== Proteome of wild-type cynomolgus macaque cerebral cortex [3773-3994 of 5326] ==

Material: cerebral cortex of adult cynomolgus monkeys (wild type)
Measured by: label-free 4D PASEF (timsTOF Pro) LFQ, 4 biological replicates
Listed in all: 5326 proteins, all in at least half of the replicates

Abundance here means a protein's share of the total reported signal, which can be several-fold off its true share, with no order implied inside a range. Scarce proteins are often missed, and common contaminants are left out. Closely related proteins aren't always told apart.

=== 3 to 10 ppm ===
{"gene": "A0A2K5TUE0", "accession": "A0A2K5TUE0", "description": "Short coiled-coil protein"}
{"gene": "A0A2K5TVM2", "accession": "A0A2K5TVM2", "description": "PH domain-containing protein"}
{"gene": "A0A2K5UVC3", "accession": "A0A2K5UVC3", "description": "Macaca fascicularis brain cDNA clone: QorA-14055, similar to human Ras suppressor protein 1 (RSU1), transcript variant 1, mRNA, RefSeq: NM_012425.3"}
{"gene": "A0A2K5UZ23", "accession": "A0A2K5UZ23", "description": "Transmembrane protein 120A"}
{"gene": "A0A2K5VZ74", "accession": "A0A2K5VZ74", "description": "Serine/threonine-protein phosphatase 4 regulatory subunit 2"}
{"gene": "A0A2K5W7Q5", "accession": "A0A2K5W7Q5", "description": "Charged multivesicular body protein 4a"}
{"gene": "A0A2K5W9P2", "accession": "A0A2K5W9P2", "description": "Trafficking protein particle complex subunit 2-like protein"}
{"gene": "A0A2K5WJG9", "accession": "A0A2K5WJG9", "description": "SWI/SNF related, matrix associated, actin dependent regulator of chromatin, subfamily a, member 2"}
{"gene": "A0A7N9D196", "accession": "A0A7N9D196", "description": "Macaca fascicularis brain cDNA clone: QflA-22844, similar to human leucine-rich repeat LGI family, member 2 (LGI2), mRNA, RefSeq: NM_018176.2"}
{"gene": "A0A7N9D3Q7", "accession": "A0A7N9D3Q7", "description": "Calponin-homology (CH) domain-containing protein"}
{"gene": "A0A7N9DAC8", "accession": "A0A7N9DAC8", "description": "Membrane bound O-acyltransferase domain containing 2"}
{"gene": "A0A7N9DE47", "accession": "A0A7N9DE47", "description": "Large ribosomal subunit protein uL10m"}
{"gene": "ABCB6", "accession": "A0A7N9C971", "description": "ATP-binding cassette sub-family B member 6"}
{"gene": "ABCB9", "accession": "A0A2K5U098", "description": "ATP binding cassette subfamily B member 9"}
{"gene": "ACBD5", "accession": "A0A2K5W078", "description": "Acyl-CoA-binding domain-containing protein 5"}
{"gene": "AGO2", "accession": "A0A2K5ULH4", "description": "Protein argonaute-2"}
{"gene": "ANKLE2", "accession": "A0A2K5WUL6", "description": "Ankyrin repeat and LEM domain containing 2"}
{"gene": "ANKRD34A", "accession": "A0A7N9CSZ1", "description": "Ankyrin repeat domain 34A"}
{"gene": "ARHGEF9", "accession": "A0A7N9D846", "description": "Cdc42 guanine nucleotide exchange factor 9"}
{"gene": "ARNT2", "accession": "A0A2K5TW42", "description": "Aryl hydrocarbon receptor nuclear translocator 2"}
{"gene": "ATG13", "accession": "A0A2K5TS08", "description": "Autophagy-related protein 13"}
{"gene": "ATG5", "accession": "A0A2K5WVW8", "description": "Autophagy protein 5"}
{"gene": "ATRX", "accession": "A0A2K5V0F0", "description": "DNA helicase"}
{"gene": "C1QL3", "accession": "A0A2K5UPF6", "description": "Complement C1q like 3"}
{"gene": "C2CD2", "accession": "A0A7N9DB86", "description": "C2 calcium dependent domain containing 2"}
{"gene": "CA14", "accession": "A0A7N9D387", "description": "Carbonic anhydrase 14"}
{"gene": "CACNA1D", "accession": "A0A2K5X3Z5", "description": "Voltage-dependent L-type calcium channel subunit alpha"}
{"gene": "CCM2", "accession": "A0A2K5TWK8", "description": "CCM2 scaffold protein"}
{"gene": "CDH11", "accession": "G7Q1A8", "description": "Cadherin 11"}
{"gene": "CDIPT", "accession": "G7Q0V4", "description": "CDP-diacylglycerol--inositol 3-phosphatidyltransferase"}
{"gene": "CEPT1", "accession": "G7NW49", "description": "Choline/ethanolamine phosphotransferase 1"}
{"gene": "CERT1", "accession": "A0A2K5URZ1", "description": "Ceramide transfer protein"}
{"gene": "CHCHD7", "accession": "Q8SPI2", "description": "Coiled-coil-helix-coiled-coil-helix domain-containing protein 7"}
{"gene": "CKMT2", "accession": "A0A2K5X7T8", "description": "creatine kinase"}
{"gene": "COG4", "accession": "A0A2K5V3L8", "description": "Conserved oligomeric Golgi complex subunit 4"}
{"gene": "COG7", "accession": "A0A2K5X1K7", "description": "Conserved oligomeric Golgi complex subunit 7"}
{"gene": "COMMD1", "accession": "A0A7N9CQN3", "description": "COMM domain-containing protein 1"}
{"gene": "COMMD8", "accession": "G7P5I8", "description": "COMM domain containing 8"}
{"gene": "COQ3", "accession": "G7P434", "description": "Ubiquinone biosynthesis O-methyltransferase, mitochondrial"}
{"gene": "COX7A1", "accession": "A0A2K5WJZ0", "description": "Cytochrome c oxidase subunit 7A1"}
{"gene": "CPD", "accession": "A0A2K5VXK0", "description": "Carboxypeptidase D"}
{"gene": "CPEB2", "accession": "A0A2K5UD86", "description": "Cytoplasmic polyadenylation element binding protein 2"}
{"gene": "CRTC1", "accession": "A0A2K5VTG2", "description": "CREB regulated transcription coactivator 1"}
{"gene": "DAD1", "accession": "G7P9T9", "description": "Dolichyl-diphosphooligosaccharide--protein glycosyltransferase subunit DAD1"}
{"gene": "DCAF8", "accession": "G7NWC8", "description": "DDB1 and CUL4 associated factor 8"}
{"gene": "DDX42", "accession": "G7PV50", "description": "RNA helicase"}
{"gene": "DENND1A", "accession": "A0A7N9DAX8", "description": "DENN domain containing 1A"}
{"gene": "DGKE", "accession": "A0A7N9CF38", "description": "Diacylglycerol kinase"}
{"gene": "DGKG", "accession": "A0A2K5VZF7", "description": "Diacylglycerol kinase"}
{"gene": "DNAJC10", "accession": "A0A7N9D5T9", "description": "DnaJ homolog subfamily C member 10"}
{"gene": "DOCK7", "accession": "A0A2K5V5X2", "description": "Dedicator of cytokinesis 7"}
{"gene": "DPM1", "accession": "A0A2K5W3B5", "description": "Dolichol-phosphate mannosyltransferase subunit 1"}
{"gene": "DPP7", "accession": "A0A7N9CSF9", "description": "Dipeptidyl peptidase 7"}
{"gene": "DTD2", "accession": "G7PA16", "description": "D-aminoacyl-tRNA deacylase"}
{"gene": "DUSP23", "accession": "A0A2K5VHQ5", "description": "Dual specificity phosphatase 23"}
{"gene": "EGM_00206", "accession": "G7NU60", "description": "CIDE-N domain-containing protein"}
{"gene": "EGM_00389", "accession": "A0A2K5U8K7", "description": "Wiskott-Aldrich syndrome protein family member"}
{"gene": "EGM_00702", "accession": "A0A2K5UAI3", "description": "Calponin-homology (CH) domain-containing protein"}
{"gene": "EGM_00854", "accession": "A0A2K5VX02", "description": "Tissue factor"}
{"gene": "EGM_00882", "accession": "A0A8J8Y5Q4", "description": "diphthine methyl ester synthase"}
{"gene": "EGM_01799", "accession": "G7NWN3", "description": "Ryanodine receptor 2"}
{"gene": "EGM_01988", "accession": "G7PG17", "description": "Potassium voltage-gated channel subfamily B member 1"}
{"gene": "EGM_02014", "accession": "G7PG39", "description": "Nuclear receptor coactivator 5"}
{"gene": "EGM_02197", "accession": "G7PGN1", "description": "Transmembrane 9 superfamily member"}
{"gene": "EGM_02288", "accession": "G7PGV8", "description": "Interferon beta promoter stimulator protein 1"}
{"gene": "EGM_02671", "accession": "G7PFE0", "description": "Aminotransferase class I/classII domain-containing protein"}
{"gene": "EGM_02933", "accession": "G7PJP8", "description": "Peroxisomal targeting signal 1 receptor"}
{"gene": "EGM_03633", "accession": "A0A7N9D9Y1", "description": "Sm protein F"}
{"gene": "EGM_03788", "accession": "A0A2K5WZC5", "description": "Phospholipase B-like"}
{"gene": "EGM_04131", "accession": "A0A2K5TUS6", "description": "Zinc finger CCCH domain-containing protein 15"}
{"gene": "EGM_04563", "accession": "G7PLM0", "description": "Rho-associated protein kinase 2"}
{"gene": "EGM_04641", "accession": "G7PLT6", "description": "Ethanolaminephosphotransferase 1"}
{"gene": "EGM_04884", "accession": "G7PME5", "description": "Peptidase A2 domain-containing protein"}
{"gene": "EGM_04942", "accession": "G7PMJ4", "description": "Mannosyl-oligosaccharide glucosidase"}
{"gene": "EGM_05014", "accession": "G7PMQ3", "description": "START domain-containing protein"}
{"gene": "EGM_05145", "accession": "G7PN14", "description": "Ig-like domain-containing protein"}
{"gene": "EGM_05812", "accession": "G7PQM1", "description": "Guanine nucleotide exchange factor-related protein"}
{"gene": "EGM_05913", "accession": "A0A2K5WGD3", "description": "Integrin-linked protein kinase"}
{"gene": "EGM_06398", "accession": "G7PPN4", "description": "SRP54-type proteins GTP-binding domain-containing protein"}
{"gene": "EGM_06442", "accession": "G7PPW5", "description": "Thymocyte nuclear protein 1"}
{"gene": "EGM_06544", "accession": "A0A2K5X3V6", "description": "WDR5-like beta-propeller domain-containing protein"}
{"gene": "EGM_07102", "accession": "G7PSK4", "description": "BNIP2 motif-containing molecule at the C-terminal region 1"}
{"gene": "EGM_08230", "accession": "A0A7N9IHL8", "description": "NTR domain-containing protein"}
{"gene": "EGM_08317", "accession": "G7PVT5", "description": "Exportin-4"}
{"gene": "EGM_08623", "accession": "A0A2K5V8E0", "description": "cysteine--tRNA ligase"}
{"gene": "EGM_09246", "accession": "G7PZ73", "description": "Ferredoxin-1-like protein"}
{"gene": "EGM_10012", "accession": "G7PYE9", "description": "C2 domain-containing protein"}
{"gene": "EGM_10080", "accession": "A0A7N9CMX2", "description": "Zinc finger protein 160"}
{"gene": "EGM_10512", "accession": "G7NYX3", "description": "Neural recognition molecule NB-3"}
{"gene": "EGM_11319", "accession": "G7Q051", "description": "Ubiquinol-cytochrome-c reductase complex assembly factor 4"}
{"gene": "EGM_11989", "accession": "A0A8J8YM65", "description": "Glycine cleavage system H protein"}
{"gene": "EGM_12722", "accession": "A0A2K5WUW5", "description": "D-ribitol-5-phosphate cytidylyltransferase"}
{"gene": "EGM_14201", "accession": "G7P573", "description": "VPS10 domain-containing receptor SorCS2"}
{"gene": "EGM_15506", "accession": "G7P8K6", "description": "leucine--tRNA ligase"}
{"gene": "EGM_15637", "accession": "A0A2K5X5B7", "description": "rRNA/tRNA 2-O-methyltransferase fibrillarin-like protein 1"}
{"gene": "EGM_16163", "accession": "G7P965", "description": "FIST C-domain domain-containing protein"}
{"gene": "EGM_16208", "accession": "G7P9A1", "description": "Fumarylacetoacetase"}
{"gene": "EGM_16877", "accession": "A0A2K5VW70", "description": "non-specific serine/threonine protein kinase"}
{"gene": "EGM_16893", "accession": "A0A2K5WX75", "description": "GON7 subunit of KEOPS complex"}
{"gene": "EGM_17002", "accession": "A0A8J8XJU9", "description": "RAC-alpha serine/threonine-protein kinase"}
{"gene": "EGM_17453", "accession": "G7PC57", "description": "V-type proton ATPase subunit"}
{"gene": "EGM_18357", "accession": "A0A2K5TWN0", "description": "Programmed cell death protein 4"}
{"gene": "EGM_18409", "accession": "A0A2K5VBE2", "description": "RGS domain-containing protein"}
{"gene": "EGM_18471", "accession": "A0A2K5W3I7", "description": "BCL2/adenovirus E1B 19 kDa protein-interacting protein 3"}
{"gene": "EGM_18895", "accession": "G7Q308", "description": "Peptidyl-prolyl cis-trans isomerase"}
{"gene": "EGM_19330", "accession": "A0A8J8XAD8", "description": "Translocon-associated protein subunit delta"}
{"gene": "EGM_20643", "accession": "G8F4W8", "description": "Ig-like domain-containing protein"}
{"gene": "EGM_20867", "accession": "A0A2K5X1X0", "description": "Cytochrome c oxidase assembly protein COX20, mitochondrial"}
{"gene": "FAM107A", "accession": "I7GJZ6", "description": "Family with sequence similarity 107 member A"}
{"gene": "FAM151B", "accession": "A0A2K5W0F3", "description": "Family with sequence similarity 151 member B"}
{"gene": "FAM210B", "accession": "A0A7N9CMV6", "description": "Family with sequence similarity 210 member B"}
{"gene": "FBLN2", "accession": "A0A2K5WCB7", "description": "Fibulin 2"}
{"gene": "FBXL15", "accession": "A0A2K5TNT8", "description": "F-box and leucine rich repeat protein 15"}
{"gene": "FBXO44", "accession": "A0A7N9CYN7", "description": "F-box protein 44"}
{"gene": "FNTB", "accession": "A0A2K5WSQ5", "description": "Protein farnesyltransferase subunit beta"}
{"gene": "FOCAD", "accession": "A0A7N9CDT4", "description": "Focadhesin"}
{"gene": "G7P789", "accession": "G7P789", "description": "DH domain-containing protein"}
{"gene": "G7PLS7", "accession": "G7PLS7", "description": "Dystrobrevin"}
{"gene": "G7PW71", "accession": "G7PW71", "description": "Serpin domain-containing protein"}
{"gene": "GADD45GIP1", "accession": "A0A7N9D747", "description": "Large ribosomal subunit protein mL64"}
{"gene": "GANC", "accession": "Q9BE70", "description": "Neutral alpha-glucosidase C"}
{"gene": "GBP3", "accession": "A0A2K5WYP0", "description": "Guanylate binding protein 3"}
{"gene": "GBP7", "accession": "A0A7N9CHV3", "description": "Guanylate binding protein 7"}
{"gene": "GCHFR", "accession": "G7PAX6", "description": "GTP cyclohydrolase 1 feedback regulatory protein"}
{"gene": "GOLGA5", "accession": "A0A7N9ICX0", "description": "Golgin subfamily A member 5"}
{"gene": "GOLGA7B", "accession": "A0A7N9CBF5", "description": "Golgin A7 family member B"}
{"gene": "GOSR2", "accession": "A0A2K5W8S9", "description": "Golgi SNAP receptor complex member 2"}
{"gene": "GPAA1", "accession": "A0A7N9CNU6", "description": "Glycosylphosphatidylinositol anchor attachment 1"}
{"gene": "GRIK3", "accession": "Q38PU2", "description": "Glutamate receptor ionotropic, kainate 3"}
{"gene": "GSDME", "accession": "A0A7N9D6A0", "description": "Gasdermin E"}
{"gene": "H1-3", "accession": "G7P2N4", "description": "H1.3 linker histone, cluster member"}
{"gene": "HBS1L", "accession": "A0A7N9CF23", "description": "HBS1-like protein"}
{"gene": "HSD17B8", "accession": "Q2XV98", "description": "17-beta hydroxysteroid dehydrogenase 8"}
{"gene": "HYPK", "accession": "Q2PFU1", "description": "Huntingtin-interacting protein K"}
{"gene": "I7GKZ1", "accession": "I7GKZ1", "description": "Beta-1,4-glucuronyltransferase 1"}
{"gene": "ICA1L", "accession": "A0A2K5WR31", "description": "Islet cell autoantigen 1 like"}
{"gene": "IKBKG", "accession": "A0A2K5V0U3", "description": "Inhibitor of nuclear factor kappa B kinase regulatory subunit gamma"}
{"gene": "JMJD6", "accession": "A0A7N9ICK9", "description": "Jumonji domain containing 6, arginine demethylase and lysine hydroxylase"}
{"gene": "KCNAB1", "accession": "A0A2K5V0K6", "description": "Voltage-gated potassium channel subunit beta-1"}
{"gene": "KIF13B", "accession": "A0A2K5WN18", "description": "Kinesin family member 13B"}
{"gene": "KLC4", "accession": "A0A2K5WL84", "description": "Kinesin light chain"}
{"gene": "KLK5", "accession": "A0A2K5WDE4", "description": "Kallikrein related peptidase 5"}
{"gene": "KSR1", "accession": "A0A2K5UNN1", "description": "non-specific serine/threonine protein kinase"}
{"gene": "LEMD3", "accession": "A0A2K5VT79", "description": "LEM domain containing 3"}
{"gene": "MAP3K7", "accession": "A0A7N9CZ32", "description": "Mitogen-activated protein kinase kinase kinase 7"}
{"gene": "METTL7B", "accession": "G7PIE8", "description": "Methyltransferase like 7B"}
{"gene": "MRPL45", "accession": "A0A2K5VHQ8", "description": "Mitochondrial ribosomal protein L45"}
{"gene": "MRPS22", "accession": "A0A2K5VAW4", "description": "Mitochondrial ribosomal protein S22"}
{"gene": "MRPS25", "accession": "G7PIM2", "description": "Small ribosomal subunit protein mS25"}
{"gene": "MTA2", "accession": "A0A2K5VWI4", "description": "Metastasis associated 1 family member 2"}
{"gene": "MTMR12", "accession": "A0A2K5WJT6", "description": "Myotubularin related protein 12"}
{"gene": "MYO1B", "accession": "A0A7N9DDY6", "description": "Myosin IB"}
{"gene": "NMT2", "accession": "A0A7N9CWZ1", "description": "Glycylpeptide N-tetradecanoyltransferase"}
{"gene": "NSUN2", "accession": "A0A2K5VSH0", "description": "tRNA (cytosine(34)-C(5))-methyltransferase"}
{"gene": "NUDT15", "accession": "A0A2K5VY64", "description": "Nudix hydrolase 15"}
{"gene": "NUP214", "accession": "A0A2K5TQ60", "description": "Nucleoporin 214"}
{"gene": "OLFM3", "accession": "G7NV38", "description": "Olfactomedin 3"}
{"gene": "PCSK1", "accession": "A0A2K5V5K8", "description": "Neuroendocrine convertase 1"}
{"gene": "PDE8B", "accession": "A0A2K5VYA0", "description": "Phosphodiesterase"}
{"gene": "PHACTR2", "accession": "A0A2K5UGL9", "description": "Phosphatase and actin regulator"}
{"gene": "PRCP", "accession": "A0A2K5UTG9", "description": "Prolylcarboxypeptidase"}
{"gene": "PRMT8", "accession": "A0A2K5VRA0", "description": "Protein arginine methyltransferase 8"}
{"gene": "PTPN5", "accession": "A0A2K5WG12", "description": "protein-tyrosine-phosphatase"}
{"gene": "QRSL1", "accession": "Q4R7R9", "description": "Glutamyl-tRNA(Gln) amidotransferase subunit A, mitochondrial"}
{"gene": "RABGAP1L", "accession": "A0A7N9CE42", "description": "RAB GTPase activating protein 1 like"}
{"gene": "RBFOX2", "accession": "A0A7N9CU24", "description": "RNA binding fox-1 homolog 2"}
{"gene": "RBM8A", "accession": "G7NTP9", "description": "RNA-binding protein 8A"}
{"gene": "RETREG1", "accession": "A0A7N9D4V4", "description": "Reticulophagy regulator 1"}
{"gene": "RETREG3", "accession": "A0A2K5UVI8", "description": "Reticulophagy regulator family member 3"}
{"gene": "RGS7BP", "accession": "G7P7L6", "description": "Regulator of G protein signaling 7 binding protein"}
{"gene": "RPL24", "accession": "P61122", "description": "Large ribosomal subunit protein eL24"}
{"gene": "RPS6KA3", "accession": "A0A7N9CCT6", "description": "non-specific serine/threonine protein kinase"}
{"gene": "RUFY1", "accession": "A0A7N9DCD9", "description": "RUN and FYVE domain containing 1"}
{"gene": "SASH1", "accession": "A0A2K5TLC8", "description": "SAM and SH3 domain containing 1"}
{"gene": "SDHAF2", "accession": "A0A2K5WLA7", "description": "Succinate dehydrogenase assembly factor 2, mitochondrial"}
{"gene": "SELENOF", "accession": "A0A7N9CTS4", "description": "Selenoprotein F"}
{"gene": "SERINC3", "accession": "A0A7N9CUJ1", "description": "Serine incorporator 3"}
{"gene": "SGPL1", "accession": "A0A2K5X9C8", "description": "Sphingosine-1-phosphate lyase 1"}
{"gene": "SH2B1", "accession": "A0A2K5TVX2", "description": "SH2B adaptor protein 1"}
{"gene": "SLC12A6", "accession": "A0A2K5UH02", "description": "Solute carrier family 12 member 6"}
{"gene": "SLC14A1", "accession": "A0A7N9DE53", "description": "Solute carrier family 14 member 1 (Kidd blood group)"}
{"gene": "SLC25A24", "accession": "A0A2K5VS08", "description": "Solute carrier family 25 member 24"}
{"gene": "SLC7A5", "accession": "A0A2K5VWN5", "description": "Solute carrier family 7 member 5"}
{"gene": "SMARCD1", "accession": "A0A7N9D7D8", "description": "SWI/SNF related, matrix associated, actin dependent regulator of chromatin, subfamily d, member 1"}
{"gene": "SMARCE1", "accession": "A0A7N9DE94", "description": "SWI/SNF related, matrix associated, actin dependent regulator of chromatin, subfamily e, member 1"}
{"gene": "SNX32", "accession": "A0A7N9DGN3", "description": "Sorting nexin"}
{"gene": "SORBS3", "accession": "A0A2K5UQK6", "description": "Sorbin and SH3 domain containing 3"}
{"gene": "SPARC", "accession": "G7P8R2", "description": "SPARC"}
{"gene": "SPIRE1", "accession": "Q4R707", "description": "Protein spire homolog 1"}
{"gene": "SPOCK2", "accession": "A0A2K5WM35", "description": "SPARC (osteonectin), cwcv and kazal like domains proteoglycan 2"}
{"gene": "SPOCK3", "accession": "A0A2K5X4W5", "description": "SPARC (osteonectin), cwcv and kazal like domains proteoglycan 3"}
{"gene": "SRSF10", "accession": "A0A7N9CFQ6", "description": "Serine and arginine rich splicing factor 10"}
{"gene": "SRSF9", "accession": "A0A2K5X3M6", "description": "Serine and arginine rich splicing factor 9"}
{"gene": "SS18L1", "accession": "A0A7N9IAL2", "description": "SS18L1 subunit of BAF chromatin remodeling complex"}
{"gene": "STAR", "accession": "A0A2K5V3J7", "description": "U6 snRNA-associated Sm-like protein LSm1"}
{"gene": "STRBP", "accession": "A0A7N9CF10", "description": "Spermatid perinuclear RNA binding protein"}
{"gene": "STX18", "accession": "A0A2K5VGG7", "description": "Syntaxin-18"}
{"gene": "SUN1", "accession": "A0A2K5W8T6", "description": "Sad1 and UNC84 domain containing 1"}
{"gene": "SUPV3L1", "accession": "A0A2K5WAQ1", "description": "ATP-dependent RNA helicase SUPV3L1, mitochondrial"}
{"gene": "SYMPK", "accession": "A0A2K5UNP9", "description": "Symplekin scaffold protein"}
{"gene": "TACO1", "accession": "G7PV45", "description": "Translational activator of cytochrome c oxidase I"}
{"gene": "TAPT1", "accession": "A0A2K5U6Y6", "description": "Transmembrane anterior posterior transformation 1"}
{"gene": "TBC1D5", "accession": "A0A2K5U0T3", "description": "TBC1 domain family member 5"}
{"gene": "TEX2", "accession": "A0A7N9C9C3", "description": "Testis expressed 2"}
{"gene": "THOC2", "accession": "A0A7N9CSL8", "description": "THO complex subunit 2"}
{"gene": "THRAP3", "accession": "A0A2K5WZY3", "description": "Thyroid hormone receptor associated protein 3"}
{"gene": "THUMPD1", "accession": "A0A2K5W471", "description": "THUMP domain containing 1"}
{"gene": "TMCC2", "accession": "G7NVD4", "description": "Transmembrane and coiled-coil domain family 2"}
{"gene": "TMOD3", "accession": "A0A7N9C9G6", "description": "Tropomodulin 3"}
{"gene": "TP53I11", "accession": "A0A2K5TJK9", "description": "Tumor protein p53-inducible protein 11"}
{"gene": "TRAPPC13", "accession": "A0A2K5X6A3", "description": "Trafficking protein particle complex subunit 13"}
{"gene": "TRPM2", "accession": "A0A2K5TWF1", "description": "Transient receptor potential cation channel subfamily M member 2"}
{"gene": "TTC38", "accession": "A0A2K5USH8", "description": "Tetratricopeptide repeat domain 38"}
{"gene": "TUBGCP3", "accession": "A0A2K5V716", "description": "Gamma-tubulin complex component"}
{"gene": "TXLNA", "accession": "G8F3T7", "description": "Taxilin alpha"}
{"gene": "UBL4A", "accession": "A0A7N9CJ55", "description": "Ubiquitin-like protein 4A"}
{"gene": "VPS37A", "accession": "A0A2K5W985", "description": "VPS37A subunit of ESCRT-I"}
{"gene": "VPS37B", "accession": "A0A2K5WZU5", "description": "VPS37B subunit of ESCRT-I"}
{"gene": "YIF1B", "accession": "A0A2K5TQB5", "description": "Protein YIF1"}
{"gene": "ZDHHC5", "accession": "A0A7N9CKM1", "description": "Palmitoyltransferase"}
{"gene": "ZNF207", "accession": "A0A2K5TXA3", "description": "Testis cDNA clone: QtsA-11342, similar to human zinc finger protein 207 (ZNF207)"}
{"gene": "ZNF365", "accession": "A0A2K5VPG1", "description": "Zinc finger protein 365"}